Homo sapiens Zymogen granule membrane protein 16 (ZG16)

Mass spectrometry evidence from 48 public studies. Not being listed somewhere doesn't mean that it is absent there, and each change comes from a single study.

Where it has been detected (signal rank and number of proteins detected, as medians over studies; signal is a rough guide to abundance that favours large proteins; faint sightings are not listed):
municipal wastewater influent (microbial community with Homo sapiens): no. 49 of 9000 (1 study)
stool microbiome (microbial community with Homo sapiens): no. 14 of 720 (1 study)
colon goblet cells: no. 48 of 6800 (1 study)
stool: no. 31 of 370 (1 study)
rectal cancer: no. 140 of 4000 (1 study)
feces (microbial community with Homo sapiens): no. 58 of 500 (4 studies, 32 to 220)
feces: no. 67 of 610 (1 study)
gut microbiome (microbial community with Homo sapiens): no. 160 of 790 (1 study)
ileal surface epithelium: no. 200 of 1100 (1 study)
colon mucosa: no. 450 of 3700 (4 studies, 200 to 750)
jejunal mucosa: no. 660 of 6400 (1 study)
colon: no. 610 of 4300 (8 studies, middle half 290 to 1100)
ileum: no. 600 of 3500 (1 study)
intestine: no. 540 of 2400 (2 studies, 110 to 980)
aqueous humor: no. 490 of 1400 (2 studies, 440 to 550)
colorectal tumor: no. 1200 of 7000 (2 studies, 740 to 1700)
ascending colon: no. 750 of 2300 (1 study)
inner annulus fibrosus: no. 540 of 970 (1 study)
jejunal enterocytes: no. 1400 of 6200 (1 study)
blood plasma: no. 550 of 840 (1 study)
nucleus pulposus: no. 550 of 830 (1 study)
transplanted colon organoids: no. 1300 of 4700 (1 study)
duodenum: no. 790 of 1500 (1 study)
terminal ileum: no. 800 of 1500 (1 study)
outer annulus fibrosus: no. 910 of 1500 (1 study)
blood serum: no. 900 of 1300 (1 study)
proximal colon: no. 1100 of 1600 (1 study)
carotid atherosclerotic plaque: no. 1900 of 4400 (1 study)
colon organoids: no. 3200 of 7500 (1 study)
aortic valve: no. 2400 of 3800 (1 study)
thoracic aorta: no. 3800 of 6800 (1 study)

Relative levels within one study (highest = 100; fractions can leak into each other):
NCI-H1437 cells culture medium 100

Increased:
differentiated cells vs stem cells — differentiated epithelial cells of human colon organoids grown in vitro vs stem cells of human colon organoids grown in vitro — 4.8x (n=3)
goblet cells vs stem cells — goblet cells of human colon organoids grown in vitro vs stem cells of human colon organoids grown in vitro — 4.9x (n=3)
induced hepatocytes vs iPSCs, both control — induced hepatocytes differentiated from human iPSCs in culture vs human induced pluripotent stem cells — quantified only in iHep control (n=5)
day 13 of differentiation vs day 0 iPSCs — human Ff-I01 iPSCs differentiated into hepatocyte-like cells in 2D culture — 2.8x (n=3)
day 17 of differentiation vs day 0 iPSCs — human Ff-I01 iPSCs differentiated into hepatocyte-like cells in 2D culture — 76x (n=2)
day 21 of differentiation vs day 0 iPSCs — human Ff-I01 iPSCs differentiated into hepatocyte-like cells in 2D culture — 35x (n=3)
reconditioning with whole blood vs decellularized — tissue-engineered human veins — 1.9x (n=15)

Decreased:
ulcerative colitis affected area vs control — ascending colon biopsies from pediatric patients — 4.7x (n=30)
Crohn's disease affected area vs non-affected area — ascending colon biopsies from pediatric patients — 2.6x (n=32)
COVID-19 patients vs healthy controls — high-abundance-protein-depleted serum from adult humans — 1.5x (n=7)
colon tumour vs non-tumour mucosa — extracellular vesicles isolated from the interstitium of human colon tissue — 5.7x (n=10)
primary colorectal cancer tumour vs normal colon tissue — formalin-fixed paraffin-embedded tissue from colorectal cancer patients — 7.4x (n=16)
primary colorectal carcinoma vs normal adjacent mucosa — colon tissue of patients with metastatic colorectal cancer — 25x (n=4)
colorectal cancer tumor vs adjacent normal tissue — colon tissue from colorectal cancer patients — 9.1x (n=45)
Crohn's disease vs healthy control — intestinal biopsies (ileum or colon) from newly diagnosed, treatment-naive patients and healthy controls — 3.4x (n=67)
liver metastasis vs normal adjacent colon mucosa — liver tissue of patients with metastatic colorectal cancer vs colon tissue of patients with metastatic colorectal cancer — 14x (n=4)